== CE 20:3 ==

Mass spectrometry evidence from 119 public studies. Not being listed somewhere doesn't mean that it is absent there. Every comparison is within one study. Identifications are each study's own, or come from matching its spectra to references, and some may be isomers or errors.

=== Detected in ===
blood plasma (Homo sapiens)  24 studies
liver (Mus musculus)  12 studies
blood plasma (Mus musculus)  11 studies
blood serum (Homo sapiens)  5 studies
feces (Homo sapiens)  5 studies
sciatic nerve (Mus musculus)  3 studies
blood plasma (Rattus norvegicus)  3 studies
breast cancer cell lines (Homo sapiens)  2 studies
kidney cancer cell lines (Homo sapiens)  2 studies
liver cancer cell lines (Homo sapiens)  2 studies
prostate cancer cell lines (Homo sapiens)  2 studies
stomach cancer cell lines (Homo sapiens)  2 studies
thyroid cancer cells (Homo sapiens)  2 studies
urinary tract cancer cells (Homo sapiens)  2 studies
liver (Homo sapiens)  2 studies
MIA PaCa-2 cells (Homo sapiens)  2 studies
Hep3B cells (Homo sapiens)  2 studies
kidney (Mus musculus)  2 studies
cecal contents (Mus musculus)  2 studies
heart (Mus musculus)  2 studies
bone marrow-derived macrophages (Mus musculus)  2 studies
feces (microbial community with Homo sapiens)  2 studies
blood plasma (Bos taurus)  1 study
follicular fluid (Bos taurus)  1 study
blood serum (Bos taurus)  1 study
duodenum (Canis lupus familiaris)  1 study
ileum (Canis lupus familiaris)  1 study
blood plasma (Canis lupus familiaris)  1 study
17CM98 cells (Canis lupus familiaris)  1 study
Abram cells (Canis lupus familiaris)  1 study
Angus cells (Canis lupus familiaris)  1 study
Bliley cells (Canis lupus familiaris)  1 study
C2 cells (Canis lupus familiaris)  1 study
CML6M cells (Canis lupus familiaris)  1 study
CMT12 cells (Canis lupus familiaris)  1 study
CMT27 cells (Canis lupus familiaris)  1 study
CTAC cells (Canis lupus familiaris)  1 study
D17 cells (Canis lupus familiaris)  1 study
DH82 cells (Canis lupus familiaris)  1 study
Den-HSA cells (Canis lupus familiaris)  1 study
Gracie cells (Canis lupus familiaris)  1 study
HMPOS cells (Canis lupus familiaris)  1 study
Kinsey cells (Canis lupus familiaris)  1 study
Moresco cells (Canis lupus familiaris)  1 study
Nike cells (Canis lupus familiaris)  1 study
OS24 cells (Canis lupus familiaris)  1 study
OSA8 cells (Canis lupus familiaris)  1 study
SB cells (Canis lupus familiaris)  1 study
Tyler1 cells (Canis lupus familiaris)  1 study
Yamane cells (Canis lupus familiaris)  1 study
head (Drosophila melanogaster)  1 study
fruit (Fragaria x ananassa)  1 study
whole body (Haemonchus contortus)  1 study
autonomic ganglia cancer cell lines (Homo sapiens)  1 study
biliary tract cancer cell lines (Homo sapiens)  1 study
bone cancer cell lines (Homo sapiens)  1 study
central nervous system cancer cell lines (Homo sapiens)  1 study
endometrium cancer cell lines (Homo sapiens)  1 study
haematopoietic and lymphoid cancer cell lines (Homo sapiens)  1 study
large intestine cancer cell lines (Homo sapiens)  1 study
lung cancer cell lines (Homo sapiens)  1 study
esophagus cancer cell lines (Homo sapiens)  1 study
ovary cancer cell lines (Homo sapiens)  1 study
pancreas cancer cell lines (Homo sapiens)  1 study
pleura cancer cell lines (Homo sapiens)  1 study
salivary gland cancer cell lines (Homo sapiens)  1 study
skin cancer cell lines (Homo sapiens)  1 study
soft tissue cancer cell lines (Homo sapiens)  1 study
upper aerodigestive tract cancer cell lines (Homo sapiens)  1 study
HEK293 cells (Homo sapiens)  1 study
Huh7 cells (Homo sapiens)  1 study
Huh-7 Lok cells (Homo sapiens)  1 study
GSC 8-11 cells (Homo sapiens)  1 study
pancreatic cyst fluid (Homo sapiens)  1 study
skeletal muscle (Homo sapiens)  1 study
muscle (Homo sapiens)  1 study
AML cell lines (Homo sapiens)  1 study
CML cell lines (Homo sapiens)  1 study
Ewing sarcoma cell lines (Homo sapiens)  1 study
T-cell lymphoma cell lines (Homo sapiens)  1 study
bile duct cancer cell lines (Homo sapiens)  1 study
chondrosarcoma cell lines (Homo sapiens)  1 study
colorectal cancer cell lines (Homo sapiens)  1 study
endometrial cancer cell lines (Homo sapiens)  1 study
esophageal cancer cell lines (Homo sapiens)  1 study
giant cell tumor cells (Homo sapiens)  1 study
glioma cells (Homo sapiens)  1 study
NSCLC cell lines (Homo sapiens)  1 study
small cell lung cancer cells (Homo sapiens)  1 study
Burkitt lymphoma cell lines (Homo sapiens)  1 study
Hodgkin lymphoma cell lines (Homo sapiens)  1 study
medulloblastoma cell lines (Homo sapiens)  1 study
melanoma cell lines (Homo sapiens)  1 study
mesothelioma cell lines (Homo sapiens)  1 study
multiple myeloma cells (Homo sapiens)  1 study
neuroblastoma cell lines (Homo sapiens)  1 study
osteosarcoma cell lines (Homo sapiens)  1 study
ovarian cancer cell lines (Homo sapiens)  1 study
pancreatic cancer cell lines (Homo sapiens)  1 study
soft tissue sarcoma cells (Homo sapiens)  1 study
upper aerodigestive cancer cells (Homo sapiens)  1 study
K562 cells (Homo sapiens)  1 study
subcutaneous adipose tissue (Homo sapiens)  1 study
visceral adipose tissue (Homo sapiens)  1 study
prostate (Homo sapiens)  1 study
BE(2) cells (Homo sapiens)  1 study
CHLA-122 cells (Homo sapiens)  1 study
CHLA-15 cells (Homo sapiens)  1 study
adipose stem cells (Homo sapiens)  1 study
HEK293T cells (Homo sapiens)  1 study
superior parietal white matter (Homo sapiens)  1 study
thyroid (Homo sapiens)  1 study
A375 cells (Homo sapiens)  1 study
hippocampus (Homo sapiens)  1 study
umbilical cord blood plasma (Homo sapiens)  1 study
aortic valve (Homo sapiens)  1 study
U2OS cells (Homo sapiens)  1 study
MCF-7 cells (Homo sapiens)  1 study
T-47D cells (Homo sapiens)  1 study
A549 cells (Homo sapiens)  1 study
PANC-1 cells (Homo sapiens)  1 study
blood (Homo sapiens)  1 study
HT-1080 cells (Homo sapiens)  1 study
fruit (Malus domestica)  1 study
C2C12 cells (Mus musculus)  1 study
adrenal gland (Mus musculus)  1 study
brain (Mus musculus)  1 study
small intestine (Mus musculus)  1 study
testis (Mus musculus)  1 study
dorsal root ganglion (Mus musculus)  1 study
cecum (Mus musculus)  1 study
cecum (Mus musculus with Bacteroides thetaiotaomicron)  1 study
olfactory bulb (Mus musculus)  1 study
liver tumor (Mus musculus)  1 study
entorhinal cortex (Mus musculus)  1 study
primary visual cortex (Mus musculus)  1 study
retina (Mus musculus)  1 study
blood serum (Mus musculus)  1 study
bone marrow myeloid cells (Mus musculus)  1 study
heart ventricle (Mus musculus)  1 study
mPDAC1 cells (Mus musculus)  1 study
pancreatic cancer cells (Mus musculus)  1 study
cerebral cortex (Mus musculus)  1 study
feces (Mus musculus)  1 study
CD4+ T cells (Mus musculus)  1 study
portal vein plasma (Mus musculus)  1 study
white adipose tissue (Myotis lucifugus)  1 study
leaf (Ocimum basilicum)  1 study
supraspinatus muscle (Rattus norvegicus)  1 study
distal colon (Rattus norvegicus)  1 study
colon (Rattus norvegicus)  1 study
intestinal neoplasm (Rattus norvegicus)  1 study
fruit (Solanum lycopersicum)  1 study

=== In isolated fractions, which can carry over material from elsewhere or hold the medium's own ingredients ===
corpus luteum, lipid droplets (Bos taurus)  1 study
blood plasma, HDL (Homo sapiens)  1 study
SH-SY5Y cells, endolysosomes (Homo sapiens)  1 study
frontal cortex, extracellular vesicles (Homo sapiens)  1 study
blood plasma, lipoprotein fractions (Mus musculus)  1 study
kidney cortex, mitochondria (Rattus norvegicus)  1 study

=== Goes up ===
fibrotic vs mildly diseased section, in tricuspid aortic valve tissue from female patients with fibro-calcific aortic valve disease: 6.4× (n=6)
calcific vs mildly diseased section, in tricuspid aortic valve tissue from female patients with fibro-calcific aortic valve disease: 5× (n=6)
calcific vs mildly diseased section, in tricuspid aortic valve tissue from male patients with fibro-calcific aortic valve disease: 2.5× (n=8)
calcific vs mildly diseased section, in bicuspid aortic valve tissue from female patients with fibro-calcific aortic valve disease: 6.6× (n=4)
calcific vs mildly diseased section, in bicuspid aortic valve tissue from male patients with fibro-calcific aortic valve disease: 4.9× (n=4)
acetylated LDL preload vs untreated, in bone marrow-derived macrophages from male C57BL/6J mice: 260× (n=4)
TLR3 ligand (48 h) vs untreated, in bone marrow-derived macrophages from male C57BL/6J mice: 21× (n=4)
TLR4 ligand (48 h) vs untreated, in bone marrow-derived macrophages from male C57BL/6J mice: 5.8× (n=4)
TLR3 ligand (48 h) vs no ligand, both preloaded with acetylated LDL, in bone marrow-derived macrophages from male C57BL/6J mice: 1.8× (n=4)
TLR2 ligand (24 h) vs untreated, in bone marrow-derived macrophages differentiated in culture from C57BL/6J mice: 1.7× (n=4)
TLR3 ligand (24 h) vs untreated, in bone marrow-derived macrophages differentiated in culture from C57BL/6J mice: 34× (n=4)
TLR4 ligand (24 h) vs untreated, in bone marrow-derived macrophages differentiated in culture from C57BL/6J mice: 6.5× (n=4)
TLR7 ligand (24 h) vs untreated, in bone marrow-derived macrophages differentiated in culture from C57BL/6J mice: 2.3× (n=4); this study has 3 more such comparisons
TLR3 ligand (48 h) vs untreated, wild type, in bone marrow-derived macrophages from C57BL/6J mice: 27× (n=3)
TLR4 ligand (48 h) vs untreated, wild type, in bone marrow-derived macrophages from C57BL/6J mice: 2.9× (n=4)
TLR3 ligand (48 h) vs untreated, TRIF knockout, in bone marrow-derived macrophages from C57BL/6J mice: 1.5× (n=4)
TLR3 ligand (48 h) vs untreated, in bone marrow-derived macrophages from C57BL/6J mice: 26× (n=4)
TLR4 ligand (48 h) vs untreated, in bone marrow-derived macrophages from C57BL/6J mice: 1.8× (n=4)
interferon-gamma vs untreated, in bone marrow-derived macrophages from C57BL/6J mice, wild-type: 4.5× (n=4)
TLR3 ligand vs untreated, in bone marrow-derived macrophages from C57BL/6J mice, wild-type: 21× (n=4)
TLR4 ligand vs untreated, in bone marrow-derived macrophages from C57BL/6J mice, wild-type: 1.8× (n=4)
TLR4 ligand plus interferon-gamma vs untreated, in bone marrow-derived macrophages from C57BL/6J mice, wild-type: 5.4× (n=4)
colorectal cancer vs healthy controls, in human feces: 2.8× (n=30)
infarct region 24 h after ischemia/reperfusion vs sham control, in left ventricle heart tissue of mice: 6.3× (n=6)
infarct region 3 days after ischemia/reperfusion vs sham control, in left ventricle heart tissue of mice: 13× (n=6)
infarct region 7 days after ischemia/reperfusion vs sham control, in left ventricle heart tissue of mice: 4.4× (n=6)
border region 24 h after ischemia/reperfusion vs sham control, in left ventricle heart tissue of mice: 2.9× (n=6)
border region 3 days after ischemia/reperfusion vs sham control, in left ventricle heart tissue of mice: 13× (n=6)
hepatocyte-specific Fitm2 knockout vs floxed control, in liver of chow-fed mice: 1.6× (n=5)
TgLC (tamoxifen-induced LIF) vs TgL control, both fed, in liver of TgL and TgLC transgenic mice injected with tamoxifen: 3× (n=8)
myriocin vs no myriocin, both on trans-fatty-acid high-fat diet, in liver of Ldlr-/- mice: 1.6× (n=10)
giredestrant plus palbociclib (7 days) vs DMSO, in human MCF-7 breast cancer cells: 5.8× (n=4)
prostate cancer vs adjacent benign tissue, in prostate tissue from prostate cancer patients: 2.1× (n=48)
FTD with GRN mutation vs controls, in postmortem superior frontal white matter of human brain: 9.8× (n=6)
palbociclib (200 nM, 7 days) vs DMSO, in human T-47D breast cancer cells: 2.7× (n=4)
giredestrant plus palbociclib (7 days) vs DMSO, in human T-47D breast cancer cells: 4.9× (n=4)
dimerizer (8 h) vs untreated, in human U2OS osteosarcoma cells expressing Dmr-PERK: 2.8× (n=3)
dimerizer (24 h) vs untreated, in human U2OS osteosarcoma cells expressing Dmr-PERK: 5.5× (n=3)

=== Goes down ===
cirrhosis vs normal liver histology, in blood plasma from adult patients undergoing surgery: 2.6× (n=20)
high-fat diet vs low-fat control diet, before meal, in blood plasma of rats fed a high-fat diet vs blood plasma of rats fed a low-fat control diet: 1.6× (n=10)
alkylglycerol diet vs standard chow, in non-transgenic mice, in blood plasma of 26-week-old female mice: 1.6× (n=11)
streptozotocin-induced diabetes (16 weeks) vs non-diabetic vehicle, in blood plasma of adult male FVB/NJ mice: 3× (n=6)
TgLC vs TgL mice after tamoxifen, both fasted, in serum of adult mice: 2.9× (n=4)
TLR2 ligand (48 h) vs untreated, in bone marrow-derived macrophages from male C57BL/6J mice: 4.4× (n=4)
TLR7 ligand (48 h) vs untreated, in bone marrow-derived macrophages from male C57BL/6J mice: 3.2× (n=4)
TLR9 ligand (48 h) vs untreated, in bone marrow-derived macrophages from male C57BL/6J mice: 3.8× (n=4)
TLR2 ligand (48 h) vs untreated, in bone marrow-derived macrophages differentiated in culture from C57BL/6J mice: 1.9× (n=4)
TLR9 ligand (48 h) vs untreated, in bone marrow-derived macrophages differentiated in culture from C57BL/6J mice: 1.9× (n=4)
TLR2 ligand (48 h) vs untreated, in bone marrow-derived macrophages from C57BL/6J mice: 2.2× (n=4)
TLR9 ligand (48 h) vs untreated, in bone marrow-derived macrophages from C57BL/6J mice: 2× (n=4)
interferon-gamma vs untreated, in IFNAR knockout cells, in bone marrow-derived macrophages from C57BL/6J mice, IFNAR knockout: 1.8× (n=4)
TLR4 ligand vs untreated, in IFNAR knockout cells, in bone marrow-derived macrophages from C57BL/6J mice, IFNAR knockout: 12× (n=4)
LPS plus IFNγ vs untreated, in bone marrow-derived macrophages from mice: 3.2× (n=4)
Fads2 knockout vs wild type, in brain of 8-10 week old male C57BL/6J mice: 2.6× (n=3)
high-fat diet (placebo water) vs chow diet, in cecal contents of 129S1/SvImJ mice: 29× (n=4)
high-fat diet (placebo water) vs chow diet, in cecal contents of 129S6/SvEvTac mice: 19× (n=4)
high-fat diet (placebo water) vs chow diet, in cecal contents of C57BL/6J mice: 33× (n=3)
exclusive enteral nutrition diet vs omnivore diet, in stool of healthy adult volunteers: 2× (n=10)
high fat diet vs control diet, in CHCHD10 S55L heterozygous mice, in heart of 75-day-old mice: 1.6× (n=8)
alkylglycerol diet vs standard chow, in dilated cardiomyopathy, in ventricles of 26-week-old female mice: 1.8× (n=7)
1000 nM methotrexate (24 h) vs vehicle, in human K562 cells: 2.1× (n=10)
Fads2 knockout vs wild type, in kidney of 8-10 week old male C57BL/6J mice: 4.1× (n=3)
Fads2 knockout vs wild type, in liver of 8-10 week old male C57BL/6J mice: 3.5× (n=3)
PFOA vs vehicle, in liver of female humanized PPARa mice: 3.8× (n=6)
PFOA vs vehicle, in liver of male humanized PPARa mice: 3.7× (n=5)
macrophage Hif1a knockout vs wild type, maternal high-fat diet and control diet for offspring, in liver of adult male C57BL/6 mice: 2.1× (n=5)
trans-fatty-acid vs cis-fatty-acid high-fat diet, in liver of Ldlr-/- mice: 1.9× (n=10)
lipid-depleted vs lipid-replete serum, in RPMI, in KrasG12D; Trp53-null mouse pancreatic ductal adenocarcinoma cells (mPDAC1) cultured in RPMI-1640: 40× (n=3)
lipid-depleted vs lipid-replete serum, in TIFM, in KrasG12D; Trp53-null mouse pancreatic ductal adenocarcinoma cells (mPDAC1) cultured in TIFM: 2× (n=3)
lipid-depleted vs lipid-replete serum, in TIFM + arginine, in KrasG12D; Trp53-null mouse pancreatic ductal adenocarcinoma cells (mPDAC1) cultured in TIFM supplemented with 1.149 mM arginine: 2.1× (n=3)
GNB1 siRNA knockdown vs negative control siRNA, in differentiated human subcutaneous adipocytes from cultured primary preadipocytes: 1.9× (n=3)
60 days after rotator cuff tear vs before tear, in left supraspinatus muscle of rats: 6.5× (n=5)
giredestrant (1 nM, 7 days) vs DMSO, in human T-47D breast cancer cells: 1.5× (n=4)
obese vs lean, visceral depot, in visceral white adipose tissue pools from humans: 2.2× (n=3)

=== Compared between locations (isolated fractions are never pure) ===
infarct vs remote region 3 days after ischemia/reperfusion, in left ventricle heart tissue of mice: 4.9× higher (n=6)
infarct vs remote region 7 days after ischemia/reperfusion, in left ventricle heart tissue of mice: 3.8× higher (n=6)